**PGJ2**

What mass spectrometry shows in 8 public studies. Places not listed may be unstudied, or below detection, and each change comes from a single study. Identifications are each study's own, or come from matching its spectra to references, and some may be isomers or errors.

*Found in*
- blood plasma (Homo sapiens)  3 studies
- liver (Homo sapiens)  1 study
- spleen (Mus musculus)  1 study
- blood plasma (Mus musculus)  1 study
- colon (Rattus norvegicus)  1 study
- blood plasma (Rattus norvegicus)  1 study

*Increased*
- EPA-FFA vs control diet [blood plasma of male F344 Pirc rats]: 3.2× (n=7)
- low-dose TP-252 vs control diet [blood plasma of male F344 Pirc rats]: 4.8× (n=7)
- high-dose TP-252 vs control diet [blood plasma of male F344 Pirc rats]: 8.2× (n=7)
- high-dose TP-252 plus naproxen vs control diet [blood plasma of male F344 Pirc rats]: 6.8× (n=7)
- Ldlr knockout vs wild type, both on high cholesterol/high fat diet [thioglycollate-elicited peritoneal macrophages of male mice]: 5.7× (n=9)

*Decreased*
- naproxen vs control diet [tumor-adjacent normal colon of male F344 Pirc rats]: 7.3× (n=6)
- EPA-FFA vs control diet [tumor-adjacent normal colon of male F344 Pirc rats]: 6.1× (n=7)
- high-dose TP-252 vs control diet [tumor-adjacent normal colon of male F344 Pirc rats]: 3.6× (n=7)
- high-dose TP-252 plus naproxen vs high-dose TP-252 alone [tumor-adjacent normal colon of male F344 Pirc rats]: 7× (n=7)
- high-dose TP-252 plus naproxen vs control diet [tumor-adjacent normal colon of male F344 Pirc rats]: 25× (n=7)
- high cholesterol/high fat diet vs normal diet, both wild type [thioglycollate-elicited peritoneal macrophages of male mice]: 6× (n=9)